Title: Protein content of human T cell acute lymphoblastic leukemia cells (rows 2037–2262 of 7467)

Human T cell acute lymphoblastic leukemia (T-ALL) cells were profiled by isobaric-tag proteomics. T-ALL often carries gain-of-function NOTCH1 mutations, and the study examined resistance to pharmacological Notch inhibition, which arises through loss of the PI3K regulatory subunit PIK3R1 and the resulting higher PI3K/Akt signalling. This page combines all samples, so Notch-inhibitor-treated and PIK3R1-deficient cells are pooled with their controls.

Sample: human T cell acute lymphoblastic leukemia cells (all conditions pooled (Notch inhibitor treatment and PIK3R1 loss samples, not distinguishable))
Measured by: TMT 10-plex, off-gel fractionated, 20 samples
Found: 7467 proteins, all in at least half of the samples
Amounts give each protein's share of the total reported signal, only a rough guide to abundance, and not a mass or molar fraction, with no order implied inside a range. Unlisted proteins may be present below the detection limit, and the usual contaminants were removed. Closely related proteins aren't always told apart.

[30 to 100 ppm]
Angio-associated migratory cell protein (AAMP); ATP-binding cassette sub-family B member 10, mitochondrial (ABCB10); 3-ketoacyl-CoA thiolase, mitochondrial (ACAA2); Arf-GAP with coiled-coil, ANK repeat and PH domain-containing protein 2 (ACAP2); Long-chain-fatty-acid--CoA ligase 4 (ACSL4); Acetyl-coenzyme A synthetase 2-like, mitochondrial (ACSS1); Alpha-adducin (ADD1); A-kinase anchor protein 8 (AKAP8); Fructose-bisphosphate aldolase C (ALDOC); Anaphase-promoting complex subunit 7 (ANAPC7); Rabankyrin-5 (ANKFY1); Ankyrin repeat and KH domain-containing protein 1 (ANKHD1); AP-3 complex subunit mu-1 (AP3M1).
Arf-GAP with Rho-GAP domain, ANK repeat and PH domain-containing protein 1 (ARAP1); ADP-ribosylation factor GTPase-activating protein 2 (ARFGAP2); Arfaptin-1 (ARFIP1); Rho GTPase-activating protein 5 (ARHGAP5); AT-rich interactive domain-containing protein 1B (ARID1B); ADP-ribosylation factor-like protein 6-interacting protein 4 (ARL6IP4); Outer mitochondrial transmembrane helix translocase (ATAD1); Endoplasmic reticulum transmembrane helix translocase (ATP13A1); ATP5MF-PTCD1 readthrough (ATP5J2-PTCD1); ATP synthase F(0) complex subunit k, mitochondrial (ATP5MK); Aurora kinase B (AURKB); 3'(2'),5'-bisphosphate nucleotidase 1 (BPNT1); Golgi-resident adenosine 3',5'-bisphosphate 3'-phosphatase (BPNT2).
Breast cancer type 1 susceptibility protein (BRCA1); Bromodomain-containing protein 8 (BRD8); Basigin (BSG); eIF5-mimic protein 1 (BZW2); Ester hydrolase C11orf54 (C11orf54); Uncharacterized protein C11orf98 (C11orf98); F-actin-capping protein subunit alpha-2 (CAPZA2); Histone-arginine methyltransferase CARM1 (CARM1); Coiled-coil domain containing 12, isoform CRA_a (CCDC12); Coiled-coil domain-containing protein 134 (CCDC134); CD109 antigen (CD109); CDK5 regulatory subunit-associated protein 3 (CDK5RAP3); Cyclin-dependent kinase 9 (CDK9).
Ceramide transfer protein (CERT1); Serine/threonine-protein kinase Chk1 (CHEK1); Charged multivesicular body protein 2a (CHMP2A); CAP-Gly domain-containing linker protein 1 (CLIP1); N-acylneuraminate cytidylyltransferase (CMAS); Crooked neck-like protein 1 (CRNKL1); Cullin-4A (CUL4A); Cullin-5 (CUL5); Pre-mRNA-splicing factor CWC22 homolog (CWC22); Probable ATP-dependent RNA helicase DDX56 (DDX56); Deoxyhypusine synthase (DHPS); Probable ATP-dependent RNA helicase DHX37 (DHX37); Protein diaphanous homolog 2 (DIAPH2).
Dimethyladenosine transferase (DIMT1); Deoxyribonuclease-2-alpha (DNASE2); Denticleless protein homolog (DTL); Eukaryotic translation initiation factor 3 subunit M (EIF3M); Eukaryotic translation initiation factor 6 (EIF6); Emerin (EMD); (Bos taurus) similar to Pregnancy zone protein, partial (ENSEMBL:ENSBTAP00000037665); General transcription and DNA repair factor IIH helicase/translocase subunit XPB (ERCC3); Erlin-2 (ERLIN2); Electron transfer flavoprotein-ubiquinone oxidoreductase, mitochondrial (ETFDH); Protein C-ets-1 (ETS1); Exocyst complex component (EXOC6); Exosome complex component RRP40 (EXOSC3).
Protein FAM50A (FAM50A); F-box only protein 3 (FBXO3); Flotillin-1 (FLOT1); Flotillin-2 (FLOT2); GA-binding protein alpha chain (GABPA); Cyclin-G-associated kinase (GAK); N-acetylgalactosaminyltransferase 7 (GALNT7); 1,4-alpha-glucan-branching enzyme (GBE1); GRIP and coiled-coil domain-containing protein 2 (GCC2); Gamma-glutamylcyclotransferase (GGCT); Glia maturation factor beta (GMFB); GMP reductase (GMPR2); Guanine nucleotide-binding protein subunit alpha-13 (GNA13).
Golgi SNAP receptor complex member 1 (GOSR1); Genetic suppressor element 1 (GSE1); Glutathione S-transferase Mu 2 (GSTM2); General transcription factor 3C polypeptide 5 (GTF3C5); Histone H3.2 (H3C15); Very-long-chain (3R)-3-hydroxyacyl-CoA dehydratase 3 (HACD3); Hydroxymethylglutaryl-CoA lyase, mitochondrial (HMGCL); Histone PARylation factor 1 (HPF1); Very-long-chain 3-oxoacyl-CoA reductase (HSD17B12); Insulin-degrading enzyme (IDE); NF-kappa-B essential modulator (IKBKG); DNA-binding protein Ikaros (IKZF1); Type II inositol 1,4,5-trisphosphate 5-phosphatase (INPP5B).
Iron-sulfur cluster assembly enzyme ISCU (ISCU); Lysine-specific demethylase 2A (KDM2A); Kinesin-like protein KIF14 (KIF14); Kinesin-like protein KIF20A (KIF20A); KIF-binding protein (KIFBP); Importin subunit alpha-5 (KPNA1); Protein lin-54 homolog (LIN54); Leucyl-cystinyl aminopeptidase (LNPEP); Leucine-rich repeat and WD repeat-containing protein 1 (LRWD1); Protein LSM14 homolog A (LSM14A); Protein LSM14 homolog B (LSM14B); Lysophospholipase-like protein 1 (LYPLAL1); Lysosomal alpha-mannosidase (MAN2B1).
MAP7 domain-containing protein 3 (MAP7D3); Methylcrotonoyl-CoA carboxylase beta chain, mitochondrial (MCCC2); Methionine aminopeptidase 1 (METAP1); ATPase MORC2 (MORC2); Large ribosomal subunit protein bL19m (MRPL19); Small ribosomal subunit protein uS10m (MRPS10); Small ribosomal subunit protein uS15m (MRPS15); 28S ribosomal protein S34, mitochondrial (MRPS34); Ribosome-recycling factor, mitochondrial (MRRF); RNA-binding protein Musashi homolog 2 (MSI2); Bifunctional methylenetetrahydrofolate dehydrogenase/cyclohydrolase, mitochondrial (MTHFD2); NAD(P)H-hydrate epimerase (NAXE); NBAS subunit of NRZ tethering complex (NBAS).
Nck-associated protein 1-like (NCKAP1L); NADH dehydrogenase [ubiquinone] 1 alpha subcomplex assembly factor 2 (NDUFAF2); NADH dehydrogenase [ubiquinone] 1 alpha subcomplex assembly factor 4 (NDUFAF4); Complex I-PDSW (NDUFB10); NADH dehydrogenase [ubiquinone] flavoprotein 3, mitochondrial (NDUFV3); Protein NEDD1 (NEDD1); Negative elongation factor A (NELFA); Neurofibromin (NF1); Cysteine desulfurase (NFS1); NHL repeat-containing protein 2 (NHLRC2); 60S ribosome subunit biogenesis protein NIP7 homolog (NIP7); Nucleolar protein 6 (NOL6); GTPase NRas (NRAS).
Nucleoporin Nup37 (NUP37); Nucleoporin p58/p45 (NUP58); ADP-ribose glycohydrolase OARD1 (OARD1); p21-activated protein kinase-interacting protein 1 (PAK1IP1); Protein PALS2 (PALS2); Protein mono-ADP-ribosyltransferase PARP14 (PARP14); Choline-phosphate cytidylyltransferase A (PCYT1A); Pyridoxal-dependent decarboxylase domain-containing protein 1 (PDXDC1); PHD finger protein 14 (PHF14); Phosphatidylinositol-binding clathrin assembly protein (PICALM); Phosphatidylinositol-4-phosphate 3-kinase (PIK3C2B); Phosphatidylinositol 3-kinase catalytic subunit type 3 (PIK3C3); Phosphatidylinositol 5-phosphate 4-kinase type-2 alpha (PIP4K2A).
1-phosphatidylinositol 4,5-bisphosphate phosphodiesterase beta-3 (PLCB3); Plastin-1 (PLS1); Plastin-3 (PLS3); Ribonucleases P/MRP protein subunit POP1 (POP1); Suppressor of SWI4 1 homolog (PPAN); Phosphopantothenate--cysteine ligase (PPCS); Peptidyl-prolyl cis-trans isomerase-like 1 (PPIL1); Protein phosphatase 1A (PPM1A); Protein phosphatase 3 catalytic subunit alpha (PPP3CA); Calcineurin subunit B type 1 (PPP3R1); Prolyl endopeptidase (PREP); DNA primase (PRIM1); Proteasome subunit beta type-8 (PSMB8).
26S proteasome non-ATPase regulatory subunit 9 (PSMD9); Tyrosine-protein phosphatase non-receptor type 23 (PTPN23); Pseudouridylate synthase 1 homolog (PUS1); Pyrroline-5-carboxylate reductase 2 (PYCR2); Ras-related protein Rab-5A (RAB5A); Rab GTPase-activating protein 1 (RABGAP1); Rab-like protein 6 (RABL6); Rap1 GTPase-GDP dissociation stimulator 1 (RAP1GDS1); Retinol dehydrogenase 14 (RDH14); Rho-related GTP-binding protein RhoG (RHOG); Serine/threonine-protein kinase RIO1 (RIOK1); E3 ubiquitin-protein ligase RNF169 (RNF169); E3 ubiquitin-protein ligase RING2 (RNF2).
Small ribosomal subunit protein eS28 (RPS28); RRP15-like protein (RRP15); Ribosomal RNA processing protein 1 homolog B (RRP1B); Serine/Arginine-related protein 53 (RSRC1); Arginine/serine-rich coiled-coil protein 2 (RSRC2); Sterile alpha motif domain-containing protein 9 (SAMD9); Splicing factor, arginine/serine-rich 19 (SCAF1); Secretory carrier-associated membrane protein 3 (SCAMP3); N-terminal kinase-like protein (SCYL1); Splicing regulator SDE2 (SDE2); Protein transport protein Sec24D (SEC24D); Semaphorin-4D (SEMA4D); Superkiller complex protein 2 (SKIC2).
Superkiller complex protein 3 (SKIC3); Large neutral amino acids transporter small subunit 1 (SLC7A5); Structural maintenance of chromosomes protein 5 (SMC5); Survival motor neuron protein (SMN1); Sorting nexin-27 (SNX27); Transcription factor Sp1 (SP1); Proto-oncogene tyrosine-protein kinase Src (SRC); Protein SREK1IP1 (SREK1IP1); SLIT-ROBO Rho GTPase-activating protein 2 (SRGAP2); Single-stranded DNA-binding protein 3 (SSBP3); Serine/threonine-protein kinase 4 (STK4); Succinate--CoA ligase [ADP/GDP-forming] subunit alpha, mitochondrial (SUCLG1); Polycomb protein SUZ12 (SUZ12).
Transcription initiation factor TFIID subunit 5 (TAF5); Antigen peptide transporter 1 (TAP1); TBC1 domain family member 5 (TBC1D5); THUMP domain-containing protein 1 (THUMPD1); Protein timeless homolog (TIMELESS); Mitochondrial import inner membrane translocase subunit Tim8 A (TIMM8A); Voltage-gated monoatomic cation channel TMEM109 (TMEM109); TATA element modulatory factor (TMF1); Thioredoxin-related transmembrane protein 2 (TMX2); Protein disulfide-isomerase TMX3 (TMX3); Mitochondrial import receptor subunit TOM34 (TOMM34); Transcription intermediary factor 1-alpha (TRIM24); Thyroid receptor-interacting protein 11 (TRIP11).
tRNA (guanine(27)-N(2))-dimethyltransferase (TRMT1L); Translin-associated protein X (TSNAX); Tetratricopeptide repeat protein 4 (TTC4); Gamma-tubulin complex component 2 (TUBGCP2); Ubiquitin-conjugating enzyme E2 C (UBE2C); Ubiquitin-conjugating enzyme E2 S (UBE2S); E3 ubiquitin-protein ligase UHRF2 (UHRF2); Vesicle-associated membrane protein 7 (VAMP7); Vasodilator-stimulated phosphoprotein (VASP); Vacuolar protein sorting-associated protein 11 homolog (VPS11); Vacuolar protein sorting-associated protein 4A (VPS4A); WD repeat-containing protein 18 (WDR18); Protein Wiz (WIZ).
Bifunctional 3'-5' exonuclease/ATP-dependent helicase WRN (WRN); Pre-mRNA-splicing regulator WTAP (WTAP); Exportin-7 (XPO7); Zinc finger protein 280C (ZNF280C); Zinc finger protein 438 (ZNF438).